# Protein content of frontal cortex from wild-type Fischer 344 rats (rows 1–279 of 6703)

Frontal cortex was taken from 6-month-old wild-type Fischer 344 rats, and protein from the animals was pooled and measured by tandem mass tag (TMT) mass spectrometry. These animals were the controls for a rat line in which the endogenous alpha-synuclein gene (Snca) carries the G51D mutation that causes early-onset familial Parkinson's disease in humans.

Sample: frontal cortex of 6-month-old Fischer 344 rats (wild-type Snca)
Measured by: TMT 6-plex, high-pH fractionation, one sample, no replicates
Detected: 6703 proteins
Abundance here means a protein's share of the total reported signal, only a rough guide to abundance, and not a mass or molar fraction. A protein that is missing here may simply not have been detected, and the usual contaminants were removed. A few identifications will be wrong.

1. Tubulin beta-4B chain (Tubb4b) [Q6P9T8]	0.73%
2. Tubulin alpha-1A chain (Tuba1a/Tuba3a) [P68370]	0.63%
3. Spectrin alpha chain, non-erythrocytic 1 (Sptan1) [P16086]	0.59%
4. Clathrin heavy chain 1 (Cltc) [P11442]	0.45%
5. Actin, cytoplasmic 2 (Actg1) [P63259]	0.43%
6. Cytoplasmic dynein 1 heavy chain 1 (Dync1h1) [P38650]	0.4%
7. Heat shock cognate 71 kDa protein (Hspa8) [P63018]	0.39%
8. Glyceraldehyde-3-phosphate dehydrogenase (Gapdh) [P04797]	0.39%
9. Spectrin beta chain (Sptbn1) [Q6XD99]	0.38%
10. Plectin (Plec) [Q6S399]	0.34%
11. Sodium/potassium-transporting ATPase subunit alpha-3 (Atp1a3) [P06687]	0.34%
12. Myelin proteolipid protein (Plp1) [P60203]	0.31%
13. Microtubule-associated protein 2 (Map2) [P15146]	0.29%
14. Pyruvate kinase PKM (Pkm) [P11980]	0.27%
15. Alpha-enolase (Eno1) [P04764]	0.26%
16. ATP synthase F(1) complex subunit alpha, mitochondrial (Atp5f1a) [P15999]	0.25%
17. Microtubule-associated protein 1A (Map1a) [P34926]	0.25%
18. Vesicle-fusing ATPase (Nsf) [Q9QUL6]	0.25%
19. Fructose-bisphosphate aldolase A (Aldoa) [P05065]	0.25%
20. Peptidyl-prolyl cis-trans isomerase A (Ppia) [P10111]	0.24%
21. A0A0G2JSV6	0.24%
22. Dynamin-1 (Dnm1) [P21575]	0.24%
23. Dihydropyrimidinase-related protein 2 (Dpysl2) [P47942]	0.24%
24. Hexokinase-1 (Hk1) [P05708]	0.23%
25. ATP synthase F(1) complex catalytic subunit beta, mitochondrial (Atp5f1b) [P10719]	0.23%
26. Triosephosphate isomerase (Tpi1) [P48500]	0.22%
27. 14-3-3 protein zeta/delta (Ywhaz) [P63102]	0.22%
28. Microtubule-associated protein 1B (Map1b) [P15205]	0.22%
29. Syntaxin-binding protein 1 (Stxbp1) [P61765]	0.22%
30. Creatine kinase B-type (Ckb) [P07335]	0.22%
31. 2',3'-cyclic-nucleotide 3'-phosphodiesterase (Cnp) [P13233]	0.22%
32. Alpha-1,4 glucan phosphorylase (Pygb) [G3V6Y6]	0.22%
33. Aspartate aminotransferase, mitochondrial (Got2) [P00507]	0.21%
34. Heat shock protein HSP 90-alpha (Hsp90aa1) [P82995]	0.21%
35. Phosphoglycerate kinase 1 (Pgk1) [P16617]	0.21%
36. Non-selective voltage-gated ion channel VDAC1 (Vdac1) [Q9Z2L0]	0.2%
37. A0A0G2JSW3	0.2%
38. Malate dehydrogenase, mitochondrial (Mdh2) [P04636]	0.2%
39. Microtubule-actin crosslinking factor 1 (Macf1) [A0A0G2K9T4]	0.19%
40. Aconitate hydratase, mitochondrial (Aco2) [Q9ER34]	0.19%
41. Glucose-6-phosphate isomerase (Gpi) [Q6P6V0]	0.19%
42. Ankyrin 2 (Ank2) [A0A0G2K6R9]	0.19%
43. ADP/ATP translocase 1 (Slc25a4) [Q05962]	0.19%
44. AP-2 complex subunit beta (Ap2b1) [P62944]	0.18%
45. AP-2 complex subunit alpha (Ap2a1) [D3ZUY8]	0.18%
46. Calcium/calmodulin-dependent protein kinase type II subunit alpha (Camk2a) [P11275]	0.18%
47. Myelin basic protein (Mbp) [P02688]	0.17%
48. Spectrin beta chain, non-erythrocytic 2 (Sptbn2) [Q9QWN8]	0.17%
49. Gamma-enolase (Eno2) [P07323]	0.17%
50. Synaptotagmin-1 (Syt1) [P21707]	0.17%
51. Rab GDP dissociation inhibitor alpha (Gdi1) [P50398]	0.16%
52. Malate dehydrogenase, cytoplasmic (Mdh1) [O88989]	0.16%
53. ATP-dependent 6-phosphofructokinase, platelet type (Pfkp) [P47860]	0.16%
54. Myosin-10 (Myh10) [Q9JLT0]	0.16%
55. L-lactate dehydrogenase B chain (Ldhb) [P42123]	0.16%
56. Synapsin-1 (Syn1) [P09951]	0.16%
57. Tubulin beta-2A chain (Tubb2a) [P85108]	0.16%
58. 60 kDa heat shock protein, mitochondrial (Hspd1) [P63039]	0.16%
59. Guanine nucleotide-binding protein G(I)/G(S)/G(T) subunit beta-1 (Gnb1) [P54311]	0.15%
60. Dmx-like 2 (Dmxl2) [F1M3W5]	0.15%
61. Aspartate aminotransferase, cytoplasmic (Got1) [P13221]	0.15%
62. Cofilin-1 (Cfl1) [P45592]	0.14%
63. Guanine deaminase (Gda) [Q9WTT6]	0.14%
64. Sodium/potassium-transporting ATPase subunit beta-1 (Atp1b1) [P07340]	0.14%
65. Heat shock protein HSP 90-beta (Hsp90ab1) [P34058]	0.14%
66. Non-selective voltage-gated ion channel VDAC3 (Vdac3) [Q9R1Z0]	0.14%
67. Unconventional myosin-Va (Myo5a) [Q9QYF3]	0.14%
68. Sodium/potassium-transporting ATPase subunit alpha-1 (Atp1a1) [P06685]	0.14%
69. ATP synthase peripheral stalk subunit OSCP, mitochondrial (Atp5po) [Q06647]	0.13%
70. Sodium/potassium-transporting ATPase subunit alpha-2 (Atp1a2) [P06686]	0.13%
71. Plasma membrane calcium-transporting ATPase 2 (Atp2b2) [P11506]	0.13%
72. V-type proton ATPase catalytic subunit A (Atp6v1a) [D4A133]	0.13%
73. Signal recognition particle receptor subunit beta (Tf) [Q7TMC7]	0.13%
74. Histone H4 (H4c2) [P62804]	0.13%
75. Transketolase (Tkt) [P50137]	0.13%
76. Solute carrier family 25 member 3 (Slc25a3) [P16036]	0.13%
77. Ketimine reductase mu-crystallin (Crym) [Q9QYU4]	0.13%
78. Adenylyl cyclase-associated protein 1 (Cap1) [Q08163]	0.13%
79. Synaptojanin-1 (Synj1) [Q62910]	0.13%
80. Neural cell adhesion molecule 1 (Ncam1) [A0A0G2K0M8]	0.13%
81. Isocitrate dehydrogenase [NAD] subunit alpha, mitochondrial (Idh3a) [Q99NA5]	0.12%
82. Protein bassoon (Bsn) [O88778]	0.12%
83. Fatty acid synthase (Fasn) [P12785]	0.12%
84. Glial fibrillary acidic protein (Gfap) [P47819]	0.12%
85. Elongation factor 1-alpha 1 (Eef1a1) [P62630]	0.12%
86. AP-2 complex subunit alpha (Ap2a2) [Q66HM2]	0.12%
87. Electrogenic aspartate/glutamate antiporter SLC25A12, mitochondrial (Slc25a12) [F1LX07]	0.12%
88. Dihydropyrimidinase-related protein 1 (Crmp1) [Q62950]	0.12%
89. Sarcoplasmic/endoplasmic reticulum calcium ATPase 2 (Atp2a2) [P11507]	0.12%
90. Heat shock 70 kDa protein 4L (Hspa4l) [B4F772]	0.12%
91. Pyruvate dehydrogenase E1 component subunit alpha, somatic form, mitochondrial (Pdha1) [P26284]	0.12%
92. Alpha-synuclein (Snca) [P37377]	0.12%
93. Aminopeptidase (Npepps) [F1M9V7]	0.12%
94. Heat shock protein 105 kDa (Hsph1) [Q66HA8]	0.12%
95. 14-3-3 protein epsilon (Ywhae) [P62260]	0.12%
96. Annexin A6 (Anxa6) [P48037]	0.12%
97. Creatine kinase U-type, mitochondrial (Ckmt1) [P25809]	0.11%
98. Tubulin beta-5 chain (Tubb5) [P69897]	0.11%
99. Protein piccolo (Pclo) [Q9JKS6]	0.11%
100. Talin 2 (Tln2) [D3ZA84]	0.11%
101. Brain acid soluble protein 1 (Basp1) [Q05175]	0.11%
102. Contactin-1 (Cntn1) [Q63198]	0.11%
103. Cytochrome c, somatic (Cycs) [P62898]	0.11%
104. Visinin-like protein 1 (Vsnl1) [P62762]	0.11%
105. Cullin-associated NEDD8-dissociated protein 1 (Cand1) [P97536]	0.11%
106. Ryanodine receptor 2 (Ryr2) [B0LPN4]	0.11%
107. Calcium/calmodulin-dependent protein kinase type II subunit beta (Camk2b) [P08413]	0.11%
108. Stress-induced-phosphoprotein 1 (Stip1) [O35814]	0.11%
109. Heat shock 70 kDa protein 4 (Hspa4) [O88600]	0.11%
110. Protein disulfide-isomerase A3 (Pdia3) [P11598]	0.11%
111. Tubulin beta-3 chain (Tubb3) [Q4QRB4]	0.1%
112. Glutamine synthetase (Glul) [P09606]	0.1%
113. Pleckstrin and Sec7 domain containing 3 (Psd3) [D3ZFY7]	0.1%
114. Non-selective voltage-gated ion channel VDAC2 (Vdac2) [P81155]	0.1%
115. Transitional endoplasmic reticulum ATPase (Vcp) [P46462]	0.1%
116. ATP-dependent 6-phosphofructokinase, muscle type (Pfkm) [P47858]	0.1%
117. Tenascin-R (Tnr) [Q05546]	0.1%
118. Heterogeneous nuclear ribonucleoprotein U (Hnrnpu) [Q6IMY8]	0.1%
119. Microtubule-associated protein tau (Mapt) [P19332]	0.1%
120. Erythrocyte membrane protein band 4.1-like 3 (Epb41l3) [A0A0G2K1Q9]	0.1%
121. 2-oxoglutarate dehydrogenase complex component E1 (Ogdh) [Q5XI78]	0.1%
122. V-type proton ATPase subunit B, brain isoform (Atp6v1b2) [P62815]	0.1%
123. Synaptosome associated protein 91 (Snap91) [A0A0G2K0B6]	0.1%
124. Glycogen phosphorylase, muscle form (Pygm) [P09812]	0.1%
125. Neurofilament light polypeptide (Nefl) [P19527]	0.099%
126. Dystonin (Dst) [D3ZC56]	0.099%
127. Protein kinase C and casein kinase substrate in neurons protein 1 (Pacsin1) [Q9Z0W5]	0.098%
128. Heat shock 70 kDa protein 12A (Hspa12a) [D3ZC55]	0.098%
129. Fascin (Fscn1) [P85845]	0.098%
130. Tripeptidyl-peptidase 2 (Tpp2) [Q64560]	0.098%
131. V-type proton ATPase 116 kDa subunit a 1 (Atp6v0a1) [P25286]	0.097%
132. Dynamin-like GTPase OPA1, mitochondrial (Opa1) [Q2TA68]	0.096%
133. Phosphatidylethanolamine-binding protein 1 (Pebp1) [P31044]	0.096%
134. Alpha-actinin-4 (Actn4) [Q9QXQ0]	0.096%
135. Glutamate dehydrogenase 1, mitochondrial (Glud1) [P10860]	0.095%
136. WD repeat-containing protein 1 (Wdr1) [Q5RKI0]	0.094%
137. Cytochrome c oxidase subunit 4 isoform 1, mitochondrial (Cox4i1) [P10888]	0.094%
138. Histone H2B type 1 (H2bc1) [Q00715]	0.093%
139. Stress-70 protein, mitochondrial (Hspa9) [P48721]	0.093%
140. Protein phosphatase 2 scaffold subunit A alpha (Ppp2r1a) [Q5XI34]	0.092%
141. Myc box-dependent-interacting protein 1 (Bin1) [O08839]	0.091%
142. Endoplasmin (Hsp90b1) [Q66HD0]	0.091%
143. Elongation factor 2 (Eef2) [P05197]	0.091%
144. Glutamate receptor 2 (Gria2) [P19491]	0.091%
145. Guanine nucleotide-binding protein G(i) subunit alpha-2 (Gnai2) [P04897]	0.09%
146. AP-2 complex subunit mu (Ap2m1) [P84092]	0.09%
147. Neurofilament medium polypeptide (Nefm) [P12839]	0.089%
148. Ras-related protein Rab-3A (Rab3a) [P63012]	0.089%
149. Dynamin-1-like protein (Dnm1l) [O35303]	0.089%
150. L-lactate dehydrogenase A chain (Ldha) [P04642]	0.089%
151. ADP/ATP translocase 2 (Slc25a5) [Q09073]	0.089%
152. 1-phosphatidylinositol 4,5-bisphosphate phosphodiesterase beta-1 (Plcb1) [P10687]	0.088%
153. Doublecortin-like kinase 1 (Dclk1) [A0A1W2Q6Q2]	0.088%
154. Leucine-rich PPR motif-containing protein, mitochondrial (Lrpprc) [Q5SGE0]	0.088%
155. Pyruvate dehydrogenase E1 component subunit beta, mitochondrial (Pdhb) [P49432]	0.087%
156. Glutathione S-transferase Mu 1 (Gstm1) [P04905]	0.087%
157. V-type proton ATPase subunit C 1 (Atp6v1c1) [Q5FVI6]	0.087%
158. Dihydrolipoyl dehydrogenase, mitochondrial (Dld) [Q6P6R2]	0.086%
159. Calcium-dependent secretion activator 1 (Cadps) [Q62717]	0.086%
160. Microtubule-associated protein 6 (Map6) [Q63560]	0.086%
161. Endophilin-A1 (Sh3gl2) [O35179]	0.085%
162. Guanine nucleotide-binding protein G(o) subunit alpha (Gnao1) [P59215]	0.085%
163. Alpha-actinin-1 (Actn1) [Q9Z1P2]	0.085%
164. SRC kinase signaling inhibitor 1 (Srcin1) [Q9QXY2]	0.084%
165. Citrate synthase, mitochondrial (Cs) [Q8VHF5]	0.084%
166. Disks large homolog 4 (Dlg4) [P31016]	0.084%
167. Fructose-bisphosphate aldolase C (Aldoc) [P09117]	0.084%
168. Solute carrier family 12 member 5 (Slc12a5) [Q63633]	0.083%
169. Ubiquitin-like modifier-activating enzyme 1 (Uba1) [Q5U300]	0.083%
170. V-type proton ATPase subunit (Atp6v0d1) [Q5M7T6]	0.082%
171. Plasma membrane calcium-transporting ATPase 1 (Atp2b1) [P11505]	0.082%
172. Succinyl-CoA ligase subunit beta (Sucla2) [F1LM47]	0.082%
173. Glutaminase kidney isoform, mitochondrial (Gls) [P13264]	0.082%
174. Beta-soluble NSF attachment protein (Napb) [P85969]	0.081%
175. Alpha-internexin (Ina) [P23565]	0.081%
176. Bifunctional glutamate/proline--tRNA ligase (Eprs1) [A0A0G2JZI2]	0.08%
177. E3 ubiquitin-protein ligase UBR4 (Ubr4) [Q2TL32]	0.08%
178. Endoplasmic reticulum chaperone BiP (Hspa5) [P06761]	0.08%
179. Phosphatidylinositol transfer protein alpha isoform (Pitpna) [P16446]	0.079%
180. NADH-ubiquinone oxidoreductase 75 kDa subunit, mitochondrial (Ndufs1) [Q66HF1]	0.079%
181. T-complex protein 1 subunit theta (Cct8) [D4ACB8]	0.079%
182. A-type potassium channel modulatory protein DPP6 (Dpp6) [P46101]	0.078%
183. Protein kinase C beta type (Prkcb) [P68403]	0.078%
184. Inositol 1,4,5-trisphosphate-gated calcium channel ITPR1 (Itpr1) [P29994]	0.078%
185. Tropomyosin alpha-3 chain (Tpm3) [Q63610]	0.078%
186. Synapsin-2 (Syn2) [Q63537]	0.077%
187. Neurofascin (Nfasc) [P97685]	0.077%
188. ATP-citrate synthase (Acly) [P16638]	0.077%
189. Septin-7 (Septin7) [Q9WVC0]	0.077%
190. MICOS complex subunit Mic60 (Immt) [Q3KR86]	0.077%
191. Prolow-density lipoprotein receptor-related protein 1 (Lrp1) [G3V928]	0.077%
192. Oxidation resistance protein 1 (Oxr1) [Q4V8B0]	0.077%
193. Ras/Rap GTPase-activating protein SynGAP (Syngap1) [Q9QUH6]	0.076%
194. Protein phosphatase 3 catalytic subunit alpha (Ppp3ca) [P63329]	0.076%
195. Mitochondrial 2-oxoglutarate/malate carrier protein (Slc25a11) [P97700]	0.076%
196. Cytoplasmic FMR1-interacting protein (Cyfip2) [A0A0G2JT63]	0.076%
197. Band 4.1-like protein 1 (Epb41l1) [Q9WTP0]	0.076%
198. Mitochondrial import receptor subunit TOM70 (Tomm70) [Q75Q39]	0.075%
199. Probable ATP-dependent RNA helicase DDX5 (Ddx5) [Q6AYI1]	0.075%
200. Fumarate hydratase, mitochondrial (Fh) [P14408]	0.075%
201. WD repeat-containing protein 7 (Wdr7) [Q9ERH3]	0.075%
202. Neurochondrin (Ncdn) [O35095]	0.074%
203. Adenosylhomocysteinase (Ahcy) [P10760]	0.074%
204. Septin-11 (Septin11) [B3GNI6]	0.074%
205. T-complex protein 1 subunit epsilon (Cct5) [Q68FQ0]	0.073%
206. Tyrosine--tRNA ligase, cytoplasmic (Yars1) [Q4KM49]	0.073%
207. Cytosolic non-specific dipeptidase (Cndp2) [Q6Q0N1]	0.073%
208. Platelet-activating factor acetylhydrolase IB subunit alpha (Pafah1b1) [P63004]	0.072%
209. Heterogeneous nuclear ribonucleoprotein L (Hnrnpl) [F1LQ48]	0.072%
210. Peptidyl-prolyl cis-trans isomerase D (Ppid) [Q6DGG0]	0.072%
211. BAR/IMD domain-containing adapter protein 2 (Baiap2) [Q6GMN2]	0.072%
212. Actin-related protein 3 (Actr3) [Q4V7C7]	0.072%
213. Calreticulin (Calr) [P18418]	0.071%
214. T-complex protein 1 subunit delta (Cct4) [Q7TPB1]	0.071%
215. Phosphoglycerate mutase 1 (Pgam1) [P25113]	0.071%
216. Adenylyl cyclase-associated protein 2 (Cap2) [P52481]	0.07%
217. T-complex protein 1 subunit zeta (Cct6a) [Q3MHS9]	0.07%
218. Ankyrin-3 (Ank3) [O70511]	0.07%
219. Neuromodulin (Gap43) [P07936]	0.07%
220. Auxilin (Dnajc6) [A0A0G2JY26]	0.07%
221. AP-3 complex subunit beta (Ap3b2) [D4AE00]	0.07%
222. Long-chain-fatty-acid--CoA ligase 6 (Acsl6) [P33124]	0.069%
223. Amphiphysin (Amph) [O08838]	0.069%
224. Succinate dehydrogenase [ubiquinone] flavoprotein subunit, mitochondrial (Sdha) [Q920L2]	0.069%
225. T-complex protein 1 subunit beta (Cct2) [Q5XIM9]	0.069%
226. Complement C3 (C3) [P01026]	0.069%
227. Histone H1.4 (H1-4) [P15865]	0.069%
228. Serine/threonine-protein phosphatase PP1-alpha catalytic subunit (Ppp1ca) [P62138]	0.069%
229. Calmodulin-3 (Calm3/Calm2/Calm1) [P0DP31]	0.069%
230. Transgelin-3 (Tagln3) [P37805]	0.069%
231. 4-aminobutyrate aminotransferase, mitochondrial (Abat) [P50554]	0.069%
232. Acetyl-CoA acetyltransferase, mitochondrial (Acat1) [P17764]	0.068%
233. Ras-related protein Rab-1B (Rab1b) [P10536]	0.068%
234. Ubiquitin carboxyl-terminal hydrolase (Usp9x) [A0A0G2K2C7]	0.068%
235. Calnexin (Canx) [P35565]	0.068%
236. Vimentin (Vim) [P31000]	0.068%
237. Nck-associated protein 1 (Nckap1) [P55161]	0.068%
238. Cytochrome b-c1 complex subunit 7 (LOC685596) [B2RYS2]	0.067%
239. Rab GDP dissociation inhibitor beta (Gdi2) [P50399]	0.067%
240. Syntaxin-1B (Stx1b) [P61265]	0.067%
241. NAD-dependent protein deacetylase sirtuin-2 (Sirt2) [Q5RJQ4]	0.067%
242. V-type proton ATPase subunit E 1 (Atp6v1e1) [Q6PCU2]	0.066%
243. Hemoglobin subunit alpha-1/2 (Hba1) [P01946]	0.066%
244. Phosphatidylinositol 4-kinase alpha (Pi4ka) [O08662]	0.066%
245. Nucleoside diphosphate kinase B (Nme2) [P19804]	0.066%
246. Isocitrate dehydrogenase [NAD] subunit beta, mitochondrial (Idh3B) [Q68FX0]	0.066%
247. CLIP-associating protein 2 (Clasp2) [Q99JD4]	0.066%
248. ATP synthase F(1) complex subunit gamma, mitochondrial (Atp5f1c) [P35435]	0.066%
249. 10 kDa heat shock protein, mitochondrial (Hspe1) [P26772]	0.066%
250. Ndufa4 [B2RZD6]	0.066%
251. GTP-binding nuclear protein Ran (Ran) [P62828]	0.066%
252. Aldo-keto reductase family 1 member B1 (Akr1b1) [P07943]	0.066%
253. Dihydrolipoyllysine-residue acetyltransferase component of pyruvate dehydrogenase complex, mitochondrial (Dlat) [P08461]	0.066%
254. T-complex protein 1 subunit gamma (Cct3) [Q6P502]	0.065%
255. Heterogeneous nuclear ribonucleoprotein D0 (Hnrnpd) [Q9JJ54]	0.065%
256. Cytochrome b-c1 complex subunit 2, mitochondrial (Uqcrc2) [P32551]	0.065%
257. Peroxiredoxin-5, mitochondrial (Prdx5) [Q9R063]	0.065%
258. Annexin A5 (Anxa5) [P14668]	0.065%
259. Trifunctional enzyme subunit alpha, mitochondrial (Hadha) [Q64428]	0.065%
260. NADH dehydrogenase [ubiquinone] 1 alpha subcomplex subunit 9, mitochondrial (Ndufa9) [Q5BK63]	0.065%
261. Kinesin heavy chain isoform 5C (Kif5c) [P56536]	0.064%
262. Heterogeneous nuclear ribonucleoproteins A2/B1 (Hnrnpa2b1) [A7VJC2]	0.064%
263. EH domain-containing protein 3 (Ehd3) [Q8R491]	0.063%
264. Eukaryotic initiation factor 4A-II (Eif4a2) [Q5RKI1]	0.063%
265. ATP synthase peripheral stalk subunit d, mitochondrial (Atp5pd) [P31399]	0.063%
266. Unconventional myosin-VI (Myo6) [D4A5I9]	0.063%
267. Ubiquitin-ribosomal protein eS31 fusion protein (Rps27a/Ubb/Ubc) [P62982]	0.063%
268. NADH dehydrogenase [ubiquinone] iron-sulfur protein 2, mitochondrial (Ndufs2) [Q641Y2]	0.062%
269. CaM kinase-like vesicle-associated protein (Camkv) [Q63092]	0.062%
270. Cytoskeleton-associated protein 5 (Ckap5) [F1M949]	0.062%
271. Aminopeptidase B (Rnpep) [O09175]	0.062%
272. Gamma-soluble NSF attachment protein (Napg) [A0A0G2K350]	0.062%
273. NADH dehydrogenase [ubiquinone] 1 alpha subcomplex subunit 10, mitochondrial (Ndufa10) [Q561S0]	0.061%
274. Vinculin (Vcl) [P85972]	0.061%
275. Nucleolin (Ncl) [P13383]	0.061%
276. Cytochrome b-c1 complex subunit 1, mitochondrial (Uqcrc1) [Q68FY0]	0.061%
277. Hyaluronan and proteoglycan link protein 1 (Hapln1) [P03994]	0.061%
278. Neural cell adhesion molecule 2 (Ncam2) [F1M8G9]	0.061%
279. Succinate-semialdehyde dehydrogenase, mitochondrial (Aldh5a1) [P51650]	0.06%

Cytoskeletal proteins such as tubulins, spectrins, dynein and MAP2 rank highest, alongside glycolytic enzymes and synaptic vesicle machinery (NSF, dynamin-1, STXBP1, synaptotagmin-1). Myelin proteins PLP1, CNP and MBP also rank high and reflect white matter within the dissected cortex.